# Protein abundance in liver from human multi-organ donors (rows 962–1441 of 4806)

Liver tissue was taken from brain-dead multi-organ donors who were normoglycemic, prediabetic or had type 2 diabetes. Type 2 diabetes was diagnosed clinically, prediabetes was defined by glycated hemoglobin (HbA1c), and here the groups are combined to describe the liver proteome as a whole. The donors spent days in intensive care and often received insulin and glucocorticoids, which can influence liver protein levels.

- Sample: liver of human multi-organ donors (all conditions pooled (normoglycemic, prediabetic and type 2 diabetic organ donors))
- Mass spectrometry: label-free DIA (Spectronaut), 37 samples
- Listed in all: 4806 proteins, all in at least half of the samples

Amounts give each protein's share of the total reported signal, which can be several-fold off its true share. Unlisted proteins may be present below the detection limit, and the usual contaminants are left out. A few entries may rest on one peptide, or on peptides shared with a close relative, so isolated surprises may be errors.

symbol	protein	amount (ppm)	seen_in
LAMA4	Laminin subunit alpha-4	120	37/37
TRAP1	Heat shock protein 75 kDa, mitochondrial	120	37/37
SPCS3	Signal peptidase complex subunit 3	120	36/37
GSTZ1	Isoform of O43708, Maleylacetoacetate isomerase	120	36/37
ITGA1	Integrin alpha-1	120	37/37
HLA-B	HLA class I histocompatibility antigen, B alpha chain	120	37/37
S100A12	Protein S100-A12	120	37/37
MCEE	Methylmalonyl-CoA epimerase, mitochondrial	120	36/37
MTARC2	Mitochondrial amidoxime reducing component 2	120	36/37
UQCR10	Cytochrome b-c1 complex subunit 9	120	37/37
OGDH	2-oxoglutarate dehydrogenase complex component E1	120	37/37
GDA	Guanine deaminase	120	36/37
TMEM87A	Transmembrane protein 87A	120	35/37
ABCD3	ATP-binding cassette sub-family D member 3	120	36/37
ALDH1A3	Retinaldehyde dehydrogenase 3	120	36/37
IFITM3	Interferon-induced transmembrane protein 3	120	37/37
NDUFV3	NADH dehydrogenase [ubiquinone] flavoprotein 3, mitochondrial	120	36/37
FKBP3	Peptidyl-prolyl cis-trans isomerase FKBP3	120	37/37
SNRPD2	Small nuclear ribonucleoprotein Sm D2	120	37/37
GSTP1	Glutathione S-transferase P	120	37/37
RPL24	Large ribosomal subunit protein eL24	120	37/37
DDAH2	Putative hydrolase DDAH2	120	37/37
C1QBP	Complement component 1 Q subcomponent-binding protein, mitochondrial	120	36/37
VKORC1	Vitamin K epoxide reductase complex subunit 1	120	36/37
VPS26A	Vacuolar protein sorting-associated protein 26A	120	37/37
GGT5	Glutathione hydrolase 5 proenzyme	120	37/37
SEC13	Protein SEC13 homolog	120	36/37
SRSF7	Serine/arginine-rich splicing factor 7	120	36/37
FAHD1	Oxaloacetate tautomerase FAHD1, mitochondrial	120	37/37
MYL6B	Myosin light chain 6B	120	35/37
ST6GAL1	Beta-galactoside alpha-2,6-sialyltransferase 1	120	36/37
ATP5IF1	ATPase inhibitor, mitochondrial	120	37/37
SRSF4	Serine/arginine-rich splicing factor 4	120	37/37
CAPZA1	F-actin-capping protein subunit alpha-1	120	37/37
UBE2D3	Ubiquitin-conjugating enzyme E2 D3	120	35/37
PA2G4	Proliferation-associated protein 2G4	120	37/37
CCT7	T-complex protein 1 subunit eta	120	37/37
NDUFV1	NADH dehydrogenase [ubiquinone] flavoprotein 1, mitochondrial	120	36/37
NFYC	Isoform of Q13952, Nuclear transcription factor Y subunit gamma	120	36/37
EIF2S1	Eukaryotic translation initiation factor 2 subunit 1	120	37/37
MYH10	Myosin-10	120	37/37
GLYCTK	Glycerate kinase	120	36/37
APOC1	Apolipoprotein C-I	120	37/37
AKR1B10	Aldo-keto reductase family 1 member B10	120	35/37
NSDHL	Sterol-4-alpha-carboxylate 3-dehydrogenase, decarboxylating	120	36/37
GYS1	Glycogen [starch] synthase, muscle	120	37/37
PSMB8	Proteasome subunit beta type-8	120	37/37
XRCC5	X-ray repair cross-complementing protein 5	120	37/37
MARCKS	Myristoylated alanine-rich C-kinase substrate	120	37/37
HSD17B8	(3R)-3-hydroxyacyl-CoA dehydrogenase	120	37/37
GRIPAP1	GRIP1-associated protein 1	110	36/37
SNU13	NHP2-like protein 1	110	37/37
ARSA	Arylsulfatase A	110	37/37
EIF3C	Eukaryotic translation initiation factor 3 subunit C	110	37/37
XDH	Xanthine dehydrogenase/oxidase	110	36/37
RAB14	Ras-related protein Rab-14	110	37/37
IGHA2	Isoform of P01877, Immunoglobulin heavy constant alpha 2	110	37/37
FGL1	Fibrinogen-like protein 1	110	37/37
C1QC	Complement C1q subcomponent subunit C	110	37/37
ICAM1	Intercellular adhesion molecule 1	110	37/37
ACSM5	Acyl-coenzyme A synthetase ACSM5, mitochondrial	110	36/37
DYNC1H1	Cytoplasmic dynein 1 heavy chain 1	110	37/37
PRKAA1	5'-AMP-activated protein kinase catalytic subunit alpha-1	110	37/37
ACTR2	Actin-related protein 2	110	37/37
CLEC4M	C-type lectin domain family 4 member M	110	34/37
IARS2	Isoleucine--tRNA ligase, mitochondrial	110	37/37
NDUFV2	NADH dehydrogenase [ubiquinone] flavoprotein 2, mitochondrial	110	36/37
ESRP1	Epithelial splicing regulatory protein 1	110	37/37
GNG12	Guanine nucleotide-binding protein G(I)/G(S)/G(O) subunit gamma-12	110	37/37
LAMP2	Lysosome-associated membrane glycoprotein 2	110	37/37
PGLS	6-phosphogluconolactonase	110	37/37
TMCO1	Calcium load-activated calcium channel	110	37/37
HERC1	Probable E3 ubiquitin-protein ligase HERC1	110	37/37
SLC25A22	Mitochondrial glutamate carrier 1	110	36/37
DSTN	Destrin	110	37/37
CFH	Complement factor H	110	37/37
CMC1	COX assembly mitochondrial protein homolog	110	36/37
SUMO3	Small ubiquitin-related modifier 3	110	37/37
AP1B1	AP-1 complex subunit beta-1	110	37/37
CTNND1	Catenin delta-1	110	37/37
EHD3	EH domain-containing protein 3	110	37/37
JAM3	Junctional adhesion molecule C	110	29/37
SERBP1	SERPINE1 mRNA-binding protein 1	110	37/37
SNRPGP15/SNRPG	Putative small nuclear ribonucleoprotein G-like protein 15	110	37/37
A2M	Alpha-2-macroglobulin	110	37/37
TGFBI	Transforming growth factor-beta-induced protein ig-h3	110	37/37
LONP1	Lon protease homolog, mitochondrial	110	37/37
LRG1	Leucine-rich alpha-2-glycoprotein	110	37/37
IQGAP1	Ras GTPase-activating-like protein IQGAP1	110	37/37
MTCL2	Microtubule cross-linking factor 2	110	32/37
OCIAD2	OCIA domain-containing protein 2	110	36/37
VAPB	Vesicle-associated membrane protein-associated protein B/C	110	37/37
CCS	Copper chaperone for superoxide dismutase	110	37/37
RBMX	RNA-binding motif protein, X chromosome	110	37/37
GNG5	Guanine nucleotide-binding protein G(I)/G(S)/G(O) subunit gamma-5	110	36/37
RAB18	Ras-related protein Rab-18	110	37/37
MCFD2	Multiple coagulation factor deficiency protein 2	110	36/37
ALDOC	Fructose-bisphosphate aldolase C	110	37/37
PSMC5	26S proteasome regulatory subunit 8	110	37/37
EML3	Echinoderm microtubule-associated protein-like 3	110	37/37
MPDZ	Multiple PDZ domain protein	110	37/37
VARS1	Valine--tRNA ligase	110	37/37
AHNAK	Neuroblast differentiation-associated protein AHNAK	110	37/37
CD2BP2	CD2 antigen cytoplasmic tail-binding protein 2	110	35/37
QARS1	Glutamine--tRNA ligase	100	37/37
TBCA	Tubulin-specific chaperone A	100	37/37
CD99	CD99 antigen	100	37/37
HLA-G	HLA class I histocompatibility antigen, alpha chain G	100	35/37
DDX3X	ATP-dependent RNA helicase DDX3X	100	37/37
EIF4A2	Eukaryotic initiation factor 4A-II	100	37/37
NAXE	NAD(P)H-hydrate epimerase	100	37/37
TTN	Titin	100	37/37
GUSB	Beta-glucuronidase	100	37/37
FBLN1	Fibulin-1	100	37/37
GLOD4	Glyoxalase domain-containing protein 4	100	37/37
CYB5R1	NADH-cytochrome b5 reductase 1	100	37/37
NUCB1	Nucleobindin-1	100	37/37
HTATIP2	Protein HTATIP2	100	37/37
CYP2D6	Cytochrome P450 2D6	100	37/37
SEC23A	Protein transport protein Sec23A	100	37/37
H2AZ1/H2AZ2	Histone H2A.Z	100	37/37
UGGT1	UDP-glucose:glycoprotein glucosyltransferase 1	100	37/37
YWHAQ	14-3-3 protein theta	100	37/37
SEPTIN11	Septin-11	100	37/37
ACSS2	Acetyl-coenzyme A synthetase, cytoplasmic	100	37/37
CORO1A	Coronin-1A	100	37/37
VDAC3	Non-selective voltage-gated ion channel VDAC3	100	37/37
HDHD2	Haloacid dehalogenase-like hydrolase domain-containing protein 2	100	37/37
IMPDH2	Inosine-5'-monophosphate dehydrogenase 2	100	37/37
YARS1	Tyrosine--tRNA ligase, cytoplasmic	100	37/37
HMGN5	High mobility group nucleosome-binding domain-containing protein 5	100	34/37
AKR1C2	Aldo-keto reductase family 1 member C2	100	36/37
PREB	Guanine nucleotide-exchange factor SEC12	100	36/37
SNRPD3	Small nuclear ribonucleoprotein Sm D3	100	37/37
PCK1	Phosphoenolpyruvate carboxykinase, cytosolic [GTP]	100	36/37
TPMT	Thiopurine S-methyltransferase	100	36/37
TICAM2/TMED7	TIR domain-containing adapter molecule 2	100	37/37
COA4	Cytochrome c oxidase assembly factor 4 homolog, mitochondrial	100	36/37
CTSH	Pro-cathepsin H	100	37/37
HPGD	15-hydroxyprostaglandin dehydrogenase [NAD(+)]	100	36/37
AHCYL1	S-adenosylhomocysteine hydrolase-like protein 1	100	35/37
HSPA2	Heat shock-related 70 kDa protein 2	100	37/37
IGHM	Immunoglobulin heavy constant mu	100	37/37
ILF2	Interleukin enhancer-binding factor 2	100	37/37
DHCR24	Delta(24)-sterol reductase	100	36/37
SRPRA	Signal recognition particle receptor subunit alpha	100	36/37
CYP2C19	Cytochrome P450 2C19	100	36/37
IGKV3D-20	Immunoglobulin kappa variable 3D-20	100	37/37
MAT2B	Methionine adenosyltransferase 2 subunit beta	100	37/37
KHSRP	Far upstream element-binding protein 2	99	37/37
CTNNA1	Catenin alpha-1	98	37/37
TOMM70	Mitochondrial import receptor subunit TOM70	98	37/37
SNTB1	Beta-1-syntrophin	98	37/37
ILF3	Interleukin enhancer-binding factor 3	98	37/37
SELENOF	Selenoprotein F	98	36/37
TMOD3	Tropomodulin-3	97	37/37
RSU1	Ras suppressor protein 1	97	37/37
SCO1	Protein SCO1 homolog, mitochondrial	97	36/37
PON2	Isoform of Q15165, Paraoxonase 2, isoform CRA_a	97	36/37
GALM	Galactose mutarotase	97	37/37
CEPT1	Choline/ethanolaminephosphotransferase 1	97	33/37
CALD1	Caldesmon	97	37/37
YWHAH	14-3-3 protein eta	97	37/37
PTMA	Prothymosin alpha	96	37/37
A0A1W2PNV4	Actin-related protein 2/3 complex subunit 1A	96	37/37
GLRX	Glutaredoxin-1	96	36/37
ATIC	Bifunctional purine biosynthesis protein ATIC	96	37/37
RARS1	Arginine--tRNA ligase, cytoplasmic	96	37/37
RER1	Protein RER1	95	37/37
PSMC6	26S proteasome regulatory subunit 10B	95	37/37
SYNJ2BP-COX16	SYNJ2BP-COX16 readthrough	95	36/37
GMPPB	Mannose-1-phosphate guanylyltransferase catalytic subunit beta	95	37/37
DPT	Dermatopontin	95	32/37
DNAJB11	DnaJ homolog subfamily B member 11	95	37/37
RETN	Resistin	95	35/37
SAMHD1	Deoxynucleoside triphosphate triphosphohydrolase SAMHD1	95	37/37
ITGA8	Integrin alpha-8	94	34/37
TMED10	Transmembrane emp24 domain-containing protein 10	94	36/37
EMD	Emerin	94	37/37
CTSC	Dipeptidyl peptidase 1	94	37/37
CYP51A1	Lanosterol 14-alpha demethylase	94	36/37
PAPSS2	Bifunctional 3'-phosphoadenosine 5'-phosphosulfate synthase 2	93	36/37
GSS	Glutathione synthetase	93	37/37
S100A4	Protein S100-A4	93	37/37
PRKAR2A	cAMP-dependent protein kinase type II-alpha regulatory subunit	93	37/37
CD59	CD59 glycoprotein	93	37/37
REEP5	Receptor expression-enhancing protein 5	93	37/37
UBE2L3	Ubiquitin-conjugating enzyme E2 L3	93	37/37
S100A6	Protein S100-A6	93	37/37
EHD2	EH domain-containing protein 2	93	37/37
ADIRF	Adipogenesis regulatory factor	92	37/37
SCLY	Selenocysteine lyase	92	37/37
MRC1	Macrophage mannose receptor 1	92	37/37
CEACAM1	Cell adhesion molecule CEACAM1	92	37/37
ILVBL	2-hydroxyacyl-CoA lyase 2	92	37/37
PHYH	Phytanoyl-CoA dioxygenase, peroxisomal	92	36/37
SH3BGRL	Adapter SH3BGRL	92	37/37
PSMD7	26S proteasome non-ATPase regulatory subunit 7	92	37/37
TPM2	Tropomyosin beta chain	92	37/37
ARHGAP21	Rho GTPase-activating protein 21	91	35/37
FECH	Ferrochelatase, mitochondrial	91	37/37
SCARB2	Lysosome membrane protein 2	91	37/37
GALT	Galactose-1-phosphate uridylyltransferase	91	37/37
AIMP2	Aminoacyl tRNA synthase complex-interacting multifunctional protein 2	91	37/37
AFG3L2	Mitochondrial inner membrane m-AAA protease component AFG3L2	91	36/37
PSMB5	Proteasome subunit beta type-5	91	37/37
PSMD2	26S proteasome non-ATPase regulatory subunit 2	90	37/37
HSPA4	Heat shock 70 kDa protein 4	90	37/37
GC	Isoform of P02774, Vitamin D-binding protein	90	37/37
GGT1	Glutathione hydrolase 1 proenzyme	90	37/37
DHX57	Putative ATP-dependent RNA helicase DHX57	90	37/37
RPL36	Large ribosomal subunit protein eL36	90	36/37
SORBS1	Sorbin and SH3 domain-containing protein 1	90	37/37
PSMD3	26S proteasome non-ATPase regulatory subunit 3	89	37/37
NIPSNAP3A	Protein NipSnap homolog 3A	89	37/37
LRP1	Prolow-density lipoprotein receptor-related protein 1	89	37/37
GNAS	Guanine nucleotide-binding protein G(s) subunit alpha isoforms short	89	37/37
ECHDC1	Ethylmalonyl-CoA decarboxylase	89	37/37
GALNT2	Polypeptide N-acetylgalactosaminyltransferase 2	88	36/37
ITGB3	Integrin beta-3	88	37/37
UBR4	E3 ubiquitin-protein ligase UBR4	88	37/37
GCSH	Glycine cleavage system H protein, mitochondrial	88	34/37
GAMT	Guanidinoacetate N-methyltransferase	87	36/37
LPP	Lipoma-preferred partner	87	37/37
PPA1	Inorganic pyrophosphatase	87	37/37
CCT2	T-complex protein 1 subunit beta	87	37/37
NT5C	5'(3')-deoxyribonucleotidase, cytosolic type	87	27/37
STX4	Syntaxin-4	87	37/37
PRPSAP2	Phosphoribosyl pyrophosphate synthase-associated protein 2	87	37/37
KHDRBS1	KH domain-containing, RNA-binding, signal transduction-associated protein 1	87	37/37
AARS1	Alanine--tRNA ligase, cytoplasmic	87	37/37
ABRACL	Costars family protein ABRACL	87	37/37
AP2A2	AP-2 complex subunit alpha-2	87	37/37
ACSM3	Acyl-coenzyme A synthetase ACSM3, mitochondrial	86	35/37
IGLC2/IGLC3	Immunoglobulin lambda constant 2	86	37/37
HNRNPA3	Heterogeneous nuclear ribonucleoprotein A3	86	37/37
NDUFA13	NADH dehydrogenase [ubiquinone] 1 alpha subcomplex subunit 13	86	36/37
CCT5	T-complex protein 1 subunit epsilon	86	37/37
SLC25A15	Mitochondrial ornithine transporter 1	86	35/37
NDUFA9	NADH dehydrogenase [ubiquinone] 1 alpha subcomplex subunit 9, mitochondrial	86	36/37
ILK	Scaffold protein ILK	86	37/37
PGM5	Phosphoglucomutase-like protein 5	86	37/37
NDUFA2	NADH dehydrogenase [ubiquinone] 1 alpha subcomplex subunit 2	85	36/37
RBP1	Retinol-binding protein 1	85	37/37
GFUS	GDP-L-fucose synthase	85	37/37
HNRNPDL	Heterogeneous nuclear ribonucleoprotein D-like	85	37/37
SAMM50	Sorting and assembly machinery component 50 homolog	85	36/37
UBE2I	SUMO-conjugating enzyme UBC9	85	37/37
UGT1A7	UDP-glucuronosyltransferase 1A7	85	31/37
ATP6V1B2	V-type proton ATPase subunit B, brain isoform	85	37/37
RDH11	Retinol dehydrogenase 11	85	37/37
DDX5	Probable ATP-dependent RNA helicase DDX5	85	37/37
SRSF2	Serine/arginine-rich splicing factor 2	85	37/37
LTA4H	Leukotriene A-4 hydrolase	84	37/37
SQOR	Sulfide:quinone oxidoreductase, mitochondrial	84	37/37
HNRNPH3	Heterogeneous nuclear ribonucleoprotein H3	84	37/37
RPS24	Small ribosomal subunit protein eS24	84	37/37
CAVIN2	Caveolae-associated protein 2	84	37/37
MSRA	Mitochondrial peptide methionine sulfoxide reductase	84	37/37
DUSP3	Dual specificity protein phosphatase 3	84	37/37
SULT1A3/SULT1A4	Sulfotransferase 1A3	84	37/37
RAB2A	Ras-related protein Rab-2A	84	37/37
PDXK	Pyridoxal kinase	84	37/37
CLTB	Clathrin light chain B	84	37/37
ELOC	Elongin-C	83	37/37
STT3A	Dolichyl-diphosphooligosaccharide--protein glycosyltransferase subunit STT3A	83	37/37
FKBP2	Peptidyl-prolyl cis-trans isomerase FKBP2	83	37/37
UROD	Uroporphyrinogen decarboxylase	83	37/37
NDUFS6	NADH dehydrogenase [ubiquinone] iron-sulfur protein 6, mitochondrial	83	36/37
PSMC3	26S proteasome regulatory subunit 6A	83	37/37
ZFYVE19	Abscission/NoCut checkpoint regulator	83	32/37
TECR	Very-long-chain enoyl-CoA reductase	83	37/37
RASIP1	Ras-interacting protein 1	83	37/37
EZR	Ezrin	83	37/37
PRKDC	DNA-dependent protein kinase catalytic subunit	82	37/37
TSN	Translin	82	37/37
MTDH	Protein LYRIC	82	37/37
MACF1	Isoform of Q9UPN3, Microtubule-actin cross-linking factor 1, isoforms 1/2/3/5	82	37/37
RAB13	Ras-related protein Rab-13	82	36/37
AMACR	Alpha-methylacyl-CoA racemase	82	36/37
FCER1G	High affinity immunoglobulin epsilon receptor subunit gamma	82	36/37
CORO1B	Coronin-1B	82	37/37
KIAA2013	Uncharacterized protein KIAA2013	82	36/37
IDH3A	Isocitrate dehydrogenase [NAD] subunit alpha, mitochondrial	82	37/37
U2AF2	Splicing factor U2AF 65 kDa subunit	82	37/37
SLC16A2	Monocarboxylate transporter 8	82	36/37
TIMM13	Mitochondrial import inner membrane translocase subunit Tim13	82	37/37
RBBP9	Serine hydrolase RBBP9	82	37/37
FBL	rRNA 2'-O-methyltransferase fibrillarin	81	37/37
ANXA11	Annexin A11	81	37/37
NANS	N-acetylneuraminate-9-phosphate synthase	81	37/37
UQCRB	Cytochrome b-c1 complex subunit 7	81	36/37
U2AF1	Splicing factor U2AF 35 kDa subunit	81	37/37
HDGFL2	Hepatoma-derived growth factor-related protein 2	81	37/37
DPP3	Dipeptidyl peptidase 3	81	37/37
DOCK9	Dedicator of cytokinesis protein 9	81	34/37
TM9SF2	Transmembrane 9 superfamily member 2	80	36/37
WDR11	WD repeat-containing protein 11	80	37/37
S100P	Protein S100-P	80	37/37
SSBP1	Single-stranded DNA-binding protein, mitochondrial	80	37/37
CAND1	Cullin-associated NEDD8-dissociated protein 1	80	37/37
OGN	Mimecan	80	37/37
DNAJA2	DnaJ homolog subfamily A member 2	79	37/37
TUBA1C	Tubulin alpha-1C chain	79	36/37
COPE	Coatomer subunit epsilon	79	37/37
OTUB1	Ubiquitin thioesterase OTUB1	79	37/37
TMEM97	Sigma intracellular receptor 2	79	35/37
GPX1	Glutathione peroxidase 1	79	37/37
STAT3	Signal transducer and activator of transcription 3	79	37/37
SPTB	Spectrin beta chain, erythrocytic	79	37/37
GLRX3	Glutaredoxin-3	79	37/37
PSMD8	26S proteasome non-ATPase regulatory subunit 8	79	37/37
FAM162A	Protein FAM162A	78	37/37
FUBP1	Far upstream element-binding protein 1	78	37/37
SF3B2	Splicing factor 3B subunit 2	78	37/37
HMOX1	Heme oxygenase 1	78	37/37
EIF2S3	Eukaryotic translation initiation factor 2 subunit 3	78	37/37
RAB27A	Ras-related protein Rab-27A	77	37/37
CDH1	Cadherin-1	77	36/37
RAB6A	Ras-related protein Rab-6A	77	37/37
CAVIN1	Caveolae-associated protein 1	77	37/37
FMC1	Protein FMC1 homolog	77	33/37
SLC25A10	Mitochondrial dicarboxylate carrier	77	36/37
EIF4B	Eukaryotic translation initiation factor 4B	77	37/37
MCCC1	Methylcrotonoyl-CoA carboxylase subunit alpha, mitochondrial	77	36/37
ARPC1A	Actin-related protein 2/3 complex subunit 1A	77	35/37
NDUFA10	NADH dehydrogenase [ubiquinone] 1 alpha subcomplex subunit 10, mitochondrial	76	37/37
AMPD3	AMP deaminase 3	76	35/37
HLA-DRB1	HLA class II histocompatibility antigen, DRB1 beta chain	76	37/37
NDUFB5	Isoform of O43674, NADH dehydrogenase [ubiquinone] 1 beta subcomplex subunit 5, mitochondrial	76	36/37
DERL1	Derlin-1	76	36/37
C1RL	Complement C1r subcomponent-like protein	76	36/37
SURF4	Surfeit locus protein 4	76	37/37
PABPC4	Polyadenylate-binding protein 4	76	36/37
CGNL1	Cingulin-like protein 1	76	37/37
PCBD2	Pterin-4-alpha-carbinolamine dehydratase 2	76	36/37
EIF4E	Eukaryotic translation initiation factor 4E	76	37/37
PGM2	Phosphopentomutase	76	37/37
G3BP1	Ras GTPase-activating protein-binding protein 1	75	37/37
MYO1C	Unconventional myosin-Ic	75	37/37
CAMP	Cathelicidin antimicrobial peptide	75	36/37
PFN3	Profilin-3	75	37/37
PRKACB	cAMP-dependent protein kinase catalytic subunit beta	75	37/37
RBP5	Retinol-binding protein 5	75	36/37
GSN	Gelsolin	75	37/37
PARVA	Alpha-parvin	75	37/37
NIT1	Deaminated glutathione amidase	75	37/37
CLNS1A	Methylosome subunit pICln	75	37/37
UAP1	UDP-N-acetylhexosamine pyrophosphorylase	74	36/37
NUTF2	Nuclear transport factor 2	74	37/37
HEXA	Beta-hexosaminidase subunit alpha	74	37/37
TRIM15	E3 ubiquitin-protein ligase TRIM15	74	26/37
UBE2N	Ubiquitin-conjugating enzyme E2 N	74	37/37
RMDN3	Regulator of microtubule dynamics protein 3	74	36/37
HAL	Histidine ammonia-lyase	74	35/37
PCMT1	Protein-L-isoaspartate(D-aspartate) O-methyltransferase	74	37/37
RANBP1	Ran-specific GTPase-activating protein	74	37/37
ATP6V1A	V-type proton ATPase catalytic subunit A	73	37/37
APOH	Beta-2-glycoprotein 1	73	37/37
RRAS	Ras-related protein R-Ras	73	37/37
EIF3A	Eukaryotic translation initiation factor 3 subunit A	73	37/37
CHCHD4	Mitochondrial intermembrane space import and assembly protein 40	73	36/37
HDGF	Hepatoma-derived growth factor	73	37/37
PURA	Transcriptional activator protein Pur-alpha	73	37/37
RAB1B	Ras-related protein Rab-1B	73	37/37
SNRPE	Small nuclear ribonucleoprotein E	73	37/37
VPS13A	Intermembrane lipid transfer protein VPS13A	73	37/37
ASMTL	Probable bifunctional dTTP/UTP pyrophosphatase/methyltransferase protein	73	37/37
NONO	Non-POU domain-containing octamer-binding protein	73	37/37
EMILIN1	EMILIN-1	73	37/37
HYI	Putative hydroxypyruvate isomerase	72	35/37
SRSF6	Serine/arginine-rich splicing factor 6	72	37/37
ATP6V0D1	V-type proton ATPase subunit d 1	72	35/37
CSRP1	Cysteine and glycine-rich protein 1	72	37/37
TSTD1	Thiosulfate:glutathione sulfurtransferase	72	36/37
UBE2V2	Ubiquitin-conjugating enzyme E2 variant 2	72	37/37
PRKAR1A	cAMP-dependent protein kinase type I-alpha regulatory subunit	72	37/37
MAPK1	Mitogen-activated protein kinase 1	72	37/37
LANCL1	Glutathione S-transferase LANCL1	72	37/37
EIF3B	Eukaryotic translation initiation factor 3 subunit B	72	37/37
ERLIN2	Erlin-2	71	37/37
MYDGF	Myeloid-derived growth factor	71	36/37
DNAJB9	DnaJ homolog subfamily B member 9	71	31/37
NAGK	N-acetyl-D-glucosamine kinase	71	37/37
ADHFE1	Hydroxyacid-oxoacid transhydrogenase, mitochondrial	71	36/37
LSM7	U6 snRNA-associated Sm-like protein LSm7	71	36/37
SDHD	Succinate dehydrogenase [ubiquinone] cytochrome b small subunit, mitochondrial	71	36/37
PAXX	Protein PAXX	71	37/37
ANP32B	Acidic leucine-rich nuclear phosphoprotein 32 family member B	71	37/37
HACL1	2-hydroxyacyl-CoA lyase 1	71	34/37
NDUFS4	NADH dehydrogenase [ubiquinone] iron-sulfur protein 4, mitochondrial	71	37/37
FDXR	NADPH:adrenodoxin oxidoreductase, mitochondrial	71	36/37
IGKV2-28/IGKV2D-28	Immunoglobulin kappa variable 2-28	71	36/37
USP5	Ubiquitin carboxyl-terminal hydrolase 5	71	37/37
PHKA1	Phosphorylase b kinase regulatory subunit alpha, skeletal muscle isoform	70	30/37
RABL3	Rab-like protein 3	70	36/37
FN3K	Fructosamine-3-kinase	70	37/37
PSMF1	Proteasome inhibitor PI31 subunit	70	37/37
AADAT	Kynurenine/alpha-aminoadipate aminotransferase, mitochondrial	70	36/37
EIF3F	Eukaryotic translation initiation factor 3 subunit F	70	37/37
MT-CYB	Cytochrome b	70	36/37
ARHGAP10	Rho GTPase-activating protein 10	70	29/37
OLA1	Obg-like ATPase 1	70	37/37
HSD17B12	Very-long-chain 3-oxoacyl-CoA reductase	70	36/37
TAT	Tyrosine aminotransferase	69	35/37
NHERF1	Na(+)/H(+) exchange regulatory cofactor NHE-RF1	69	37/37
A1CF	APOBEC1 complementation factor	69	36/37
CYP3A5	Cytochrome P450 3A5	69	31/37
LRPAP1	Alpha-2-macroglobulin receptor-associated protein	69	37/37
LDHB	L-lactate dehydrogenase B chain	69	37/37
BCKDHA	2-oxoisovalerate dehydrogenase subunit alpha, mitochondrial	69	37/37
IGHG3	Immunoglobulin heavy constant gamma 3	69	37/37
TXNDC12	Thioredoxin domain-containing protein 12	69	37/37
NDUFB8	NADH dehydrogenase [ubiquinone] 1 beta subcomplex subunit 8, mitochondrial	69	35/37
SLC38A3	Sodium-coupled neutral amino acid transporter 3	68	35/37
DPM1	Dolichol-phosphate mannosyltransferase subunit 1	68	37/37
DPP7	Dipeptidyl peptidase 2	68	37/37
TWF2	Twinfilin-2	68	37/37
BRCA2	Breast cancer type 2 susceptibility protein	68	35/37
EPRS1	Bifunctional glutamate/proline--tRNA ligase	68	37/37
MTARC1	Mitochondrial amidoxime-reducing component 1	68	36/37
MVP	Major vault protein	68	37/37
GCLC	Glutamate--cysteine ligase catalytic subunit	68	37/37
COA6	Cytochrome c oxidase assembly factor 6 homolog	67	36/37
IDI1	Isopentenyl-diphosphate Delta-isomerase 1	67	36/37
EWSR1	RNA-binding protein EWS	67	37/37
TRAM1	Translocating chain-associated membrane protein 1	67	36/37
RPS15	Small ribosomal subunit protein uS19	67	37/37
FLOT1	Flotillin-1	67	37/37
SNRPB/SNRPN	Small nuclear ribonucleoprotein-associated proteins B and B'	67	37/37
DDX1	ATP-dependent RNA helicase DDX1	67	37/37
PLPBP	Pyridoxal phosphate homeostasis protein	67	37/37
RBX1	E3 ubiquitin-protein ligase RBX1	67	37/37
ACP2	Lysosomal acid phosphatase	67	36/37
GART	Trifunctional purine biosynthetic protein adenosine-3	67	37/37
ACACB	Acetyl-CoA carboxylase 2	67	37/37
KCTD12	BTB/POZ domain-containing protein KCTD12	66	37/37
NDUFA5	NADH dehydrogenase [ubiquinone] 1 alpha subcomplex subunit 5	66	37/37
RBM8A	RNA-binding protein 8A	66	37/37
CLPP	ATP-dependent Clp protease proteolytic subunit, mitochondrial	66	36/37
FXYD1	Phospholemman	66	37/37
DNPEP	Aspartyl aminopeptidase	66	37/37
MIX23	Protein MIX23	66	36/37
FKBP11	Peptidyl-prolyl cis-trans isomerase FKBP11	66	36/37
HSPG2	Basement membrane-specific heparan sulfate proteoglycan core protein	66	37/37
CPOX	Oxygen-dependent coproporphyrinogen-III oxidase, mitochondrial	66	37/37
AIMP1	Aminoacyl tRNA synthase complex-interacting multifunctional protein 1	66	37/37
RCC1	Regulator of chromosome condensation	66	37/37
RAB5B	Ras-related protein Rab-5B	66	37/37
MTAP	S-methyl-5'-thioadenosine phosphorylase	66	37/37
SLIRP	SRA stem-loop-interacting RNA-binding protein, mitochondrial	65	36/37
GNAI1	Guanine nucleotide-binding protein G(i) subunit alpha-1	65	37/37
LHCGR	Lutropin-choriogonadotropic hormone receptor	65	25/37
EIF5B	Eukaryotic translation initiation factor 5B	65	37/37
TMX1	Thioredoxin-related transmembrane protein 1	65	37/37
ST13	Hsc70-interacting protein	65	37/37
CERS2	Ceramide synthase 2	65	36/37
NDUFB9	NADH dehydrogenase [ubiquinone] 1 beta subcomplex subunit 9	65	36/37
LACTB2	Endoribonuclease LACTB2	65	36/37
VPS35	Vacuolar protein sorting-associated protein 35	65	37/37
ELOB	Elongin-B	65	37/37
KTN1	Kinectin	65	37/37
TACO1	Translational activator of cytochrome c oxidase 1	64	36/37
SEC24C	Protein transport protein Sec24C	64	37/37
ANXA3	Annexin A3	64	37/37
A1BG	Alpha-1B-glycoprotein	64	37/37
HNRNPUL2	Heterogeneous nuclear ribonucleoprotein U-like protein 2	64	37/37
TANC1	Protein TANC1	64	26/37
UBXN4	UBX domain-containing protein 4	64	37/37
GARS1	Glycine--tRNA ligase	64	37/37
CERS4	Ceramide synthase 4	64	36/37
PGM3	Phosphoacetylglucosamine mutase	64	37/37
FABP3	Fatty acid-binding protein, heart	64	37/37
CROCC	Rootletin	64	37/37
PACSIN3	Protein kinase C and casein kinase substrate in neurons protein 3	64	36/37
SCRN2	Secernin-2	64	37/37
CNN3	Calponin-3	64	37/37
STOML2	Stomatin-like protein 2, mitochondrial	64	37/37
TFAM	Transcription factor A, mitochondrial	63	37/37
USO1	General vesicular transport factor p115	63	37/37